# SPAC2E11.15 – Uncharacterized protein UNK4,15, Schizosaccharomyces pombe

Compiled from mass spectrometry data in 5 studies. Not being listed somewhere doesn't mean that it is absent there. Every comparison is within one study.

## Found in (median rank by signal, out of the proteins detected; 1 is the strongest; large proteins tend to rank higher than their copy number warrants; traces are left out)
cultured cells [rank 1100 of 2400 (3 studies, 970 to 1400)]

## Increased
thiamine (4 h, slp1 repression) vs 0 h, in fission yeast p41-nmt1:slp1 cells grown in EMM: 1.9-fold (n=4)
thiamine (5 h, slp1 repression) vs 0 h, in fission yeast p41-nmt1:slp1 cells grown in EMM: 1.8-fold (n=4)
thiamine (6 h, slp1 repression) vs 0 h, in fission yeast p41-nmt1:slp1 cells grown in EMM: 2-fold (n=4)
phosphate-free medium for 4 h vs before starvation, in Schizosaccharomyces pombe whole-cell lysates: 1.7-fold
phosphate-free medium for 8 h vs before starvation, in Schizosaccharomyces pombe whole-cell lysates: 2.4-fold
phosphate-free medium for 12 h vs before starvation, in Schizosaccharomyces pombe whole-cell lysates: 2.6-fold
phosphate-free medium for 24 h vs before starvation, in Schizosaccharomyces pombe whole-cell lysates: 2.6-fold
phosphate starvation for 12 h vs phosphate-replete medium, in culture medium of Schizosaccharomyces pombe cells grown in defined synthetic medium for 12 h: 8.6-fold (n=3)